Title: Tr-type G domain-containing protein (erfa-3), Caenorhabditis elegans

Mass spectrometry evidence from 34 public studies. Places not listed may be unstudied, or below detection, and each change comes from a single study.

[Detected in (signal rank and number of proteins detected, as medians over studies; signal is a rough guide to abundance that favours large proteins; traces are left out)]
whole animal: #360 of 4300 (5 studies, 300 to 570)
embryo: #280 of 1900 (1 study)
young adult: #400 of 3000 (4 studies, 180 to 720)
gonad: #420 of 2500 (1 study)
whole organism: #560 of 4100 (6 studies, 330 to 1200)
larva: #520 of 3300 (1 study)
dauer larva: #580 of 3100 (1 study)
whole body: #630 of 3300 (8 studies, middle half 500 to 740)
intestine: #570 of 2100 (1 study)
adult worm: #610 of 2100 (1 study)
L4 larva: #580 of 1700 (1 study)
germline: #420 of 720 (1 study)
whole worm: #660 of 1400 (1 study)

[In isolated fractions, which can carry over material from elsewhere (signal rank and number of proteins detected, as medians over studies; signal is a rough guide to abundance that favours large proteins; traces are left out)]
whole-animal lysate, soluble fraction: #470 of 4000 (1 study)
whole animal, insoluble fraction: #640 of 3900 (1 study)
whole-animal lysate, insoluble fraction: #680 of 2700 (1 study)

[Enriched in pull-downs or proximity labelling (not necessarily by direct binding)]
MSTR-1::TurboID pull-down vs wild-type N2 (no TurboID) [streptavidin pull-downs from L4-stage Caenorhabditis elegans worms grown on OP50 with biotin at 25 C]: quantified only in MSTR-1 TurboID (n=3)
DAF-16::TurboID pull-down vs control line pull-down, wild-type background [streptavidin pull-downs of biotinylated proteins from whole Caenorhabditis elegans animals]: 24x (n=3)
UV-crosslinked vs non-crosslinked oligo(dT) capture, wild type [oligo(dT) pull-downs from young adult wild-type Caenorhabditis elegans worms]: 4.9x (n=2)

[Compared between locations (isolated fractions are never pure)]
gonad vs intestine [Caenorhabditis elegans]: 4.3x higher (n=3)